== Heat shock protein STI1 (NCU00714), Neurospora crassa ==

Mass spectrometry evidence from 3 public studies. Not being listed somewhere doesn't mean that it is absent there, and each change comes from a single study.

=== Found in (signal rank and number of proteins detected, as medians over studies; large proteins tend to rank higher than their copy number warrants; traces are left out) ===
mycelium  rank 190 of 3600 (1 study)
conidia  rank 320 of 3600 (1 study)
cultured cells  rank 360 of 3200 (2 studies, 220 to 490)